## ZEAMMB73_Zm00001d027688 – Proteasome subunit alpha type in Zea mays

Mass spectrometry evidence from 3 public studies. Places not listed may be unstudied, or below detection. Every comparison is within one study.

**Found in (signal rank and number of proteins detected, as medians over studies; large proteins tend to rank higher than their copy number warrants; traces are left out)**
• root | rank 730 of 2200 (1 study)
• leaf | rank 870 of 1700 (1 study)
• root (Zea mays with Herbaspirillum seropedicae) | rank 730 of 1000 (1 study)